== CTDSP2, Carboxy-terminal domain RNA polymerase II polypeptide A small phosphatase 2 in Homo sapiens ==

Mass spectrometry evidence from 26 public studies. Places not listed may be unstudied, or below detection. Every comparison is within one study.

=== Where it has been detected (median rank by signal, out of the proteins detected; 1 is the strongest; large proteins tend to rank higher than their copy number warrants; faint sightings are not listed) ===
- Ewing sarcoma cells	rank 3300 of 7300 (1 study)
- LPS141 cells	rank 3200 of 6600 (1 study)
- COR-L24 cells	rank 4000 of 8500 (1 study)
- soleus muscle	rank 3900 of 5800 (1 study)
- HepG2 cells	rank 4600 of 7300 (1 study)
- IMR-90 cells	rank 4900 of 7500 (1 study)
- dermal fibroblasts	rank 4900 of 7200 (2 studies, 4100 to 5600)
- iPSC-derived macrophages	rank 6100 of 9100 (1 study)

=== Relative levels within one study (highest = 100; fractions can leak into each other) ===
- BT-549 cells 100, MCF7 cells 62, HCC70 cells 51, HCC1954 cells 50, down to HCC1937 cells 43
- T47D cells 100, HCC1143 cells 86, MCF7 cells 85, CAL-51 cells 73, down to BT-20 cells 40
- BT-549 cells 100, MDA-MB-453 cells 61, SUM185PE cells 53, MDA-MB-231 cells 53, down to MDA-MB-468 cells 38
- COG-LL-317 cells 100, KARPAS-45 cells 96, HPB-ALL cells 88, DND-41 cells 87, down to PEER cells 33
- COR-L24 cells 100, SU.86.86 cells 10, TT cells 8, KYSE-270 cells 3
- LPS141 cells 100, K562 cells 15, A431 cells 11
- fractions of MDA-MB-231 cells: small extracellular vesicles 100, blebbisomes 62, large extracellular vesicles 42, motile vesicles 39

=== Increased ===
- narciclasine (24 h) vs DMSO — human HMC3 microglial cells — 1.5x (n=3)
- 10 mM FAC vs untreated — human Huh7 hepatoma cells — 1.7x (n=4)
- MYLIP knockdown vs non-targeting control — lysosomes isolated by Lyso-IP from human K562 CRISPRi cells (total lysosomal extract) — 1.6x (n=3)
- ATP6V1E1 knockdown vs non-targeting control — lysosomes isolated by Lyso-IP from human K562 CRISPRi cells (total lysosomal extract) — 1.5x (n=3)
- IFN-γ (48 h) vs no IFN-γ, both with PTP4A1 siRNA — human NCI-H1944 lung adenocarcinoma cells — 1.6x (n=3)
- EZH2 inhibitor vs DMSO — human OCI-Ly18 diffuse large B cell lymphoma cells — 1.7x (n=4)
- DOT1L inhibitor plus EZH2 inhibitor vs DMSO — human OCI-Ly18 diffuse large B cell lymphoma cells — 1.8x (n=4)
- chloroquine vs untreated — small extracellular vesicles from human triple-negative breast cancer cells — 1.7x (n=3)

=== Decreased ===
- replicative senescent vs proliferative — total lysate of human IMR90 lung fibroblasts — 1.5x (n=4)
- DMAG-17 (3 days) vs untreated — proliferative early-passage human IMR90 lung fibroblasts — quantified only in untreated (n=3)
- replicative senescence vs proliferative, both treated with 8 uM Bortezomib for 4 h — human IMR90 lung fibroblasts — 1.6x (n=4)
- iPSC 201B7 vs parental dermal fibroblasts — human induced pluripotent stem cells 201B7 vs human dermal fibroblasts HDF1388 in culture — 1.9x (n=3)
- day 7 of neuronal differentiation vs undifferentiated iPSCs — human KOLF2.1J iPSCs differentiated into neurons in culture — 2.4x (n=5)
- day 10 of neuronal differentiation vs undifferentiated iPSCs — human KOLF2.1J iPSCs differentiated into neurons in culture — 4.1x (n=5)
- day 21 of neuronal differentiation vs undifferentiated iPSCs — human KOLF2.1J iPSCs differentiated into neurons in culture — quantified only in day 0 (n=5)
- day 28 of neuronal differentiation vs undifferentiated iPSCs — human KOLF2.1J iPSCs differentiated into neurons in culture — quantified only in day 0 (n=5)

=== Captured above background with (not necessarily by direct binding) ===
- CAR-BirA BioID vs control construct — streptavidin pull-downs from human 16HBE bronchial epithelial cells — quantified only in CAR-BirA (n=4)
- LYN-miniTurbo pull-down vs GFP-miniTurbo, both DMSO — streptavidin pull-downs of miniTurbo proximity labelling in human Flp-In T-REx 293 cells — 4.6x (n=3)
- miniTurbo-CSNK1G2 (30 min biotin) vs miniTurbo-V5 alone (60 min biotin) — streptavidin pull-downs from human HEK293T cells — quantified only in CK1γ2 bait (n=3)
- IFNAR1-TurboID vs Lyn11-GFP-TurboID, both with IFN-α2 for 20 min — streptavidin pull-downs of biotinylated proteins from human MRC-5/hTERT lung fibroblasts expressing TurboID fusions — 3.9x (n=3)
- TYK2-TurboID vs TurboID-GFP-NES, no IFN-α2 — streptavidin pull-downs of biotinylated proteins from human MRC-5/hTERT lung fibroblasts expressing TurboID fusions — quantified only in TYK2 0 min (n=3)
- TYK2-TurboID vs TurboID-GFP-NES, both with IFN-α2 for 20 min — streptavidin pull-downs of biotinylated proteins from human MRC-5/hTERT lung fibroblasts expressing TurboID fusions — 8.7x (n=3)
- TYK2-TurboID vs TurboID-GFP-NES, both with IFN-α2 for 120 min — streptavidin pull-downs of biotinylated proteins from human MRC-5/hTERT lung fibroblasts expressing TurboID fusions — 6.1x (n=3)

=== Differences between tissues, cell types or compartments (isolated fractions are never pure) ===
- membrane/organelle fraction vs cytosol, resting cells — Homo sapiens CD4+ T cells — 3.2x higher (n=3)
- 100,000 g pellet vs 10,000 g pellet — extracellular vesicles from conditioned medium of human Jurkat cells — 1.8x higher (n=3)
- MoVes vs small EVs — extracellular vesicles from human MDA-MB-231 breast cancer cells — 2.3x lower (n=3)